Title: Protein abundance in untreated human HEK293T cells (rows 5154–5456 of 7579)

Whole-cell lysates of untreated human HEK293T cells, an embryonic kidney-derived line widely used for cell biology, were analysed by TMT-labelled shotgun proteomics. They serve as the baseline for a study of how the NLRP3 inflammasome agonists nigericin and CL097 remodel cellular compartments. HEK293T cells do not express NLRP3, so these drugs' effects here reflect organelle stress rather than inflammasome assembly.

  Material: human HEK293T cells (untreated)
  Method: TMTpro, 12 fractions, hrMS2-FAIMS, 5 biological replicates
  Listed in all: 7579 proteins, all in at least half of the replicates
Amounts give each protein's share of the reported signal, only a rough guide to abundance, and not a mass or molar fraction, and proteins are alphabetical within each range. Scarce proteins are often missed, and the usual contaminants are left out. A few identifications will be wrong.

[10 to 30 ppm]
  ABHD12 Lysophosphatidylserine lipase ABHD12
  ACBD5 Acyl-CoA-binding domain-containing protein 5
  ACP6 Lysophosphatidic acid phosphatase type 6
  ACSF3 Malonate--CoA ligase ACSF3, mitochondrial
  ADAM17 Disintegrin and metalloproteinase domain-containing protein 17
  ADAM9 Disintegrin and metalloproteinase domain-containing protein 9
  AGO1 Protein argonaute-1
  AGRN Agrin
  AKT3 RAC-gamma serine/threonine-protein kinase
  ALG5 Dolichyl-phosphate beta-glucosyltransferase
  ANKRD13A Ankyrin repeat domain-containing protein 13A
  ANKRD50 Ankyrin repeat domain-containing protein 50
  ANXA1 Annexin A1
  AP1S1 AP-1 complex subunit sigma-1A
  ARSB Arylsulfatase B
  ATP5F1D ATP synthase F(1) complex subunit delta, mitochondrial
  ATP7B Copper-transporting ATPase 2
  ATXN1L Ataxin-1-like
  AVEN Cell death regulator Aven
  BBS4 BBSome complex member BBS4
  BCKDHB 2-oxoisovalerate dehydrogenase subunit beta, mitochondrial
  BCL2L12 Bcl-2-like protein 12
  BID BH3-interacting domain death agonist
  BLOC1S1 Biogenesis of lysosome-related organelles complex 1 subunit 1
  BNIP1 Vesicle transport protein SEC20
  BORCS8 BLOC-1-related complex subunit 8
  BRAF Serine/threonine-protein kinase B-raf
  BSDC1 BSD domain-containing protein 1
  C1orf174 UPF0688 protein C1orf174
  C5orf22 UPF0489 protein C5orf22
  C9orf72 Guanine nucleotide exchange factor C9orf72
  CALCOCO1 Calcium-binding and coiled-coil domain-containing protein 1
  CAMK2G Calcium/calmodulin-dependent protein kinase type II subunit gamma
  CAMKV CaM kinase-like vesicle-associated protein
  CASP8 Caspase-8
  CCDC82 Coiled-coil domain-containing protein 82
  CCDC85B Coiled-coil domain-containing protein 85B
  CCNC Cyclin-C
  CDK8 Cyclin-dependent kinase 8
  CENPU Centromere protein U
  CEP295 Centrosomal protein of 295 kDa
  CEP83 Centrosomal protein of 83 kDa
  CEP95 Centrosomal protein of 95 kDa
  CHCHD10 Coiled-coil-helix-coiled-coil-helix domain-containing protein 10, mitochondrial
  CLCN3 H(+)/Cl(-) exchange transporter 3
  CLK2 Dual specificity protein kinase CLK2
  CLP1 Polyribonucleotide 5'-hydroxyl-kinase Clp1
  COL6A1 Collagen alpha-1(VI) chain
  COMMD1 COMM domain-containing protein 1
  COPZ1 Coatomer subunit zeta-1
  CRACD Capping protein-inhibiting regulator of actin dynamics
  CRAMP1 Protein cramped-like
  CROT Peroxisomal carnitine O-octanoyltransferase
  CSNK1A1 Casein kinase I isoform alpha
  DCAF5 DDB1- and CUL4-associated factor 5
  DCK Deoxycytidine kinase
  DCTN6 Dynactin subunit 6
  DDAH2 Putative hydrolase DDAH2
  DDRGK1 DDRGK domain-containing protein 1
  DDX28 Probable ATP-dependent RNA helicase DDX28
  DHRS7 Dehydrogenase/reductase SDR family member 7
  DIP2A Disco-interacting protein 2 homolog A
  DLG5 Disks large homolog 5
  DNMBP Dynamin-binding protein
  DPCD Protein DPCD
  DVL3 Segment polarity protein dishevelled homolog DVL-3
  DYM Dymeclin
  DYNC2I1 Cytoplasmic dynein 2 intermediate chain 1
  EAF1 ELL-associated factor 1
  EBF3 Transcription factor COE3
  ENGASE Cytosolic endo-beta-N-acetylglucosaminidase
  ENPP1 Ectonucleotide pyrophosphatase/phosphodiesterase family member 1
  ERCC5 DNA excision repair protein ERCC-5
  ERO1B ERO1-like protein beta
  FAM133B Protein FAM133B
  FAM221A Protein FAM221A
  FAM3A Protein FAM3A
  FARS2 Phenylalanine--tRNA ligase, mitochondrial
  FBXL18 F-box/LRR-repeat protein 18
  FBXO11 F-box only protein 11
  FKBPL FK506-binding protein-like
  FN3KRP Ketosamine-3-kinase
  FOXO1 Forkhead box protein O1
  FTL Ferritin light chain
  GALE UDP-glucose 4-epimerase
  GAMT Guanidinoacetate N-methyltransferase
  GAN Gigaxonin
  GBE1 1,4-alpha-glucan-branching enzyme
  GLI3 Transcriptional activator GLI3
  GLRX2 Glutaredoxin-2, mitochondrial
  GM2A Ganglioside GM2 activator
  GNA12 Guanine nucleotide-binding protein subunit alpha-12
  GORASP1 Golgi reassembly-stacking protein 1
  GPATCH2L G patch domain-containing protein 2-like
  GPBP1 Vasculin
  GTPBP3 5-taurinomethyluridine-[tRNA] synthase subunit GTPB3, mitochondrial
  HAPSTR1 HUWE1-associated protein modifying stress responses 1
  HDHD2 Haloacid dehalogenase-like hydrolase domain-containing protein 2
  HIC2 Hypermethylated in cancer 2 protein
  HIF1AN Hypoxia-inducible factor 1-alpha inhibitor
  HINT3 Adenosine 5'-monophosphoramidase HINT3
  HOMER3 Homer protein homolog 3
  HOMEZ Homeobox and leucine zipper protein Homez
  HPS3 BLOC-2 complex member HPS3
  HPS6 BLOC-2 complex member HPS6
  HSDL1 Inactive hydroxysteroid dehydrogenase-like protein 1
  HSPA2 Heat shock-related 70 kDa protein 2
  HYCC2 Hyccin 2
  IBTK Inhibitor of Bruton tyrosine kinase
  ICA1 Islet cell autoantigen 1
  ICMT Protein-S-isoprenylcysteine O-methyltransferase
  IFI30 Gamma-interferon-inducible lysosomal thiol reductase
  ILVBL 2-hydroxyacyl-CoA lyase 2
  IRAK4 Interleukin-1 receptor-associated kinase 4
  IRF3 Interferon regulatory factor 3
  ITGAV Integrin alpha-V
  ITGB3BP Centromere protein R
  JCAD Junctional cadherin 5-associated protein
  KCNAB2 Voltage-gated potassium channel subunit beta-2
  KDM8 Bifunctional peptidase and arginyl-hydroxylase JMJD5
  KIAA0753 Protein moonraker
  KIAA0754 Microtubule actin crosslinking factor 1
  KLF12 Krueppel-like factor 12
  KLHL12 Kelch-like protein 12
  KLHL7 Kelch-like protein 7
  KLHL9 Kelch-like protein 9
  LBR Delta(14)-sterol reductase LBR
  LLGL2 LLGL scribble cell polarity complex component 2
  LMCD1 LIM and cysteine-rich domains protein 1
  LRP1 Prolow-density lipoprotein receptor-related protein 1
  LYSMD1 LysM and putative peptidoglycan-binding domain-containing protein 1
  LZTR1 Leucine-zipper-like transcriptional regulator 1
  MADD MAP kinase-activating death domain protein
  MAN1A1 Mannosyl-oligosaccharide 1,2-alpha-mannosidase IA
  MARK3 MAP/microtubule affinity-regulating kinase 3
  MARS2 Methionine--tRNA ligase, mitochondrial
  MCM9 DNA helicase MCM9
  MCU Calcium uniporter protein, mitochondrial
  MDM1 Nuclear protein MDM1
  MECOM Histone-lysine N-methyltransferase MECOM
  MED12 Mediator of RNA polymerase II transcription subunit 12
  MED16 Mediator of RNA polymerase II transcription subunit 16
  MED26 Mediator of RNA polymerase II transcription subunit 26
  MED8 Mediator of RNA polymerase II transcription subunit 8
  METTL6 tRNA N(3)-cytidine methyltransferase METTL6
  MFF Mitochondrial fission factor
  MGAT2 Alpha-1,6-mannosyl-glycoprotein 2-beta-N-acetylglucosaminyltransferase
  Mgu Uroporphyrinogen-III synthase
  MIB2 E3 ubiquitin-protein ligase MIB2
  MINDY1 Ubiquitin carboxyl-terminal hydrolase MINDY-1
  MITF Microphthalmia-associated transcription factor
  MLST8 Target of rapamycin complex subunit LST8
  MNT Max-binding protein MNT
  MNX1 Motor neuron and pancreas homeobox protein 1
  MOXD1 DBH-like monooxygenase protein 1
  MPLKIP M-phase-specific PLK1-interacting protein
  MPZL1 Myelin protein zero-like protein 1
  MRPL35 Large ribosomal subunit protein bL35m
  MRPL44 Large ribosomal subunit protein mL44
  MRPL48 Large ribosomal subunit protein mL48
  MRPL51 Large ribosomal subunit protein mL51
  MRPS18A Large ribosomal subunit protein mL66
  MSL1 Male-specific lethal 1 homolog
  MTRFR Mitochondrial translation release factor in rescue
  MTUS1 Microtubule-associated tumor suppressor 1
  MYSM1 Deubiquitinase MYSM1
  NAB1 NGFI-A-binding protein 1
  NDC1 Nucleoporin NDC1
  NDUFAF7 Protein arginine methyltransferase NDUFAF7, mitochondrial
  NDUFB7 NADH dehydrogenase [ubiquinone] 1 beta subcomplex subunit 7
  NHSL1 NHS-like protein 1
  NID1 Nidogen-1
  NME4 Nucleoside diphosphate kinase, mitochondrial
  NOA1 Nitric oxide-associated protein 1
  NPM3 Nucleoplasmin-3
  NR2F1 COUP transcription factor 1
  ODF2L Protein BCAP
  ODR4 Protein odr-4 homolog
  OR51D1 Olfactory receptor 51D1
  PACS1 Phosphofurin acidic cluster sorting protein 1
  PAN2 PAN2-PAN3 deadenylation complex catalytic subunit PAN2
  PATJ InaD-like protein
  PCDH7 Protocadherin-7
  PCIF1 mRNA (2'-O-methyladenosine-N(6)-)-methyltransferase
  PDK2 [Pyruvate dehydrogenase (acetyl-transferring)] kinase isozyme 2, mitochondrial
  PDLIM4 PDZ and LIM domain protein 4
  PDP1 [Pyruvate dehydrogenase [acetyl-transferring]]-phosphatase 1, mitochondrial
  PDRG1 p53 and DNA damage-regulated protein 1
  PEAK1 Inactive tyrosine-protein kinase PEAK1
  PIP5K1C Phosphatidylinositol 4-phosphate 5-kinase type-1 gamma
  PLA2G15 Lysosomal phospholipase A and acyltransferase
  POLR3GL DNA-directed RNA polymerase III subunit RPC7-like
  POT1 Protection of telomeres protein 1
  POU3F2 POU domain, class 3, transcription factor 2
  PPCS Phosphopantothenate--cysteine ligase
  PPIP5K2 Inositol hexakisphosphate and diphosphoinositol-pentakisphosphate kinase 2
  PPOX Protoporphyrinogen oxidase
  PPP1R11 E3 ubiquitin-protein ligase PPP1R11
  PPP6R2 Serine/threonine-protein phosphatase 6 regulatory subunit 2
  PPT2 Lysosomal thioesterase PPT2
  PRKD2 Serine/threonine-protein kinase D2
  PRMT6 Protein arginine N-methyltransferase 6
  PRMT7 Protein arginine N-methyltransferase 7
  PRR36 Proline-rich protein 36
  PSMF1 Proteasome inhibitor PI31 subunit
  PSRC1 Proline/serine-rich coiled-coil protein 1
  PUDP Pseudouridine-5'-phosphatase
  PUS10 tRNA pseudouridine synthase Pus10
  PXK PX domain-containing protein kinase-like protein
  QPRT Nicotinate-nucleotide pyrophosphorylase [carboxylating]
  RAB40C Ras-related protein Rab-40C
  RADIL Ras-associating and dilute domain-containing protein
  RALGPS2 Ras-specific guanine nucleotide-releasing factor RalGPS2
  RAP2C Ras-related protein Rap-2c
  RCCD1 RCC1 domain-containing protein 1
  RHOT1 Mitochondrial Rho GTPase 1
  RIDA 2-iminobutanoate/2-iminopropanoate deaminase
  RIMKLB Beta-citrylglutamate synthase B
  RLF Zinc finger protein Rlf
  RMC1 Regulator of MON1-CCZ1 complex
  RMI1 RecQ-mediated genome instability protein 1
  RNF138 E3 ubiquitin-protein ligase RNF138
  RNF167 E3 ubiquitin-protein ligase RNF167
  RNF220 E3 ubiquitin-protein ligase RNF220
  RPP30 Ribonuclease P protein subunit p30
  RPS19BP1 Active regulator of SIRT1
  RPS6KB2 Ribosomal protein S6 kinase beta-2
  RRAGC Ras-related GTP-binding protein C
  RRAS2 Ras-related protein R-Ras2
  RTEL1 Regulator of telomere elongation helicase 1
  RUNDC1 RUN domain-containing protein 1
  S100A11 Protein S100-A11
  S100PBP S100P-binding protein
  SAMD4B Protein Smaug homolog 2
  SAPCD2 Suppressor APC domain-containing protein 2
  SC5D Lathosterol oxidase
  SDSL Serine dehydratase-like
  SELENBP1 Methanethiol oxidase
  SENP5 Sentrin-specific protease 5
  SHROOM1 Protein Shroom1
  SLC39A14 Metal cation symporter ZIP14
  SLC4A2 Anion exchange protein 2
  SMYD2 N-lysine methyltransferase SMYD2
  SOX9 Transcription factor SOX-9
  SP1 Transcription factor Sp1
  SP2 Transcription factor Sp2
  SSR4 Translocon-associated protein subunit delta
  STEAP3 Metalloreductase STEAP3
  STK26 Serine/threonine-protein kinase 26
  STK35 Serine/threonine-protein kinase 35
  STX2 Syntaxin-2
  SUPT7L STAGA complex 65 subunit gamma
  SYDE1 Rho GTPase-activating protein SYDE1
  SYNJ2BP Synaptojanin-2-binding protein
  TADA2B Transcriptional adapter 2-beta
  TBX3 T-box transcription factor TBX3
  TET1 Methylcytosine dioxygenase TET1
  TEX30 Testis-expressed protein 30
  TFDP1 Transcription factor Dp-1
  THAP4 Peroxynitrite isomerase THAP4
  TIAM1 Rho guanine nucleotide exchange factor TIAM1
  TIMM8B Mitochondrial import inner membrane translocase subunit Tim8 B
  TMCO1 Calcium load-activated calcium channel
  TMED4 Transmembrane emp24 domain-containing protein 4
  TMEM30A Cell cycle control protein 50A
  TMEM38B Trimeric intracellular cation channel type B
  TMEM87A Transmembrane protein 87A
  TMX2 Thioredoxin-related transmembrane protein 2
  TOM1L2 TOM1-like protein 2
  TPRKB EKC/KEOPS complex subunit TPRKB
  TRIM71 E3 ubiquitin-protein ligase TRIM71
  TRMT10A tRNA methyltransferase 10 homolog A
  TRMT61A tRNA (adenine(58)-N(1))-methyltransferase catalytic subunit TRMT61A
  TSC1 Hamartin
  TTI1 TELO2-interacting protein 1 homolog
  TUBE1 Tubulin epsilon chain
  TUBGCP4 Gamma-tubulin complex component 4
  TUBGCP5 Gamma-tubulin complex component 5
  TUFT1 Tuftelin
  UBXN6 UBX domain-containing protein 6
  ULK3 Serine/threonine-protein kinase ULK3
  UQCRQ Cytochrome b-c1 complex subunit 8
  USF2 Upstream stimulatory factor 2
  USP20 Ubiquitin carboxyl-terminal hydrolase 20
  WASHC3 WASH complex subunit 3
  WNT5A Protein Wnt-5a
  WWC1 Protein KIBRA
  YJU2B Probable splicing factor YJU2B
  ZBED4 Zinc finger BED domain-containing protein 4
  ZBTB43 Zinc finger and BTB domain-containing protein 43
  ZBTB8OS Protein archease
  ZFX Zinc finger X-chromosomal protein
  ZFYVE19 Abscission/NoCut checkpoint regulator
  ZNF142 Zinc finger protein 142
  ZNF185 Zinc finger protein 185
  ZNF195 Zinc finger protein 195
  ZNF385A Zinc finger protein 385A
  ZNF483 Zinc finger protein 483
  ZNF512 Zinc finger protein 512
  ZNF589 Zinc finger protein 589
  ZNF593 Zinc finger protein 593
  ZNF746 Zinc finger protein 746
  ZNRF2 E3 ubiquitin-protein ligase ZNRF2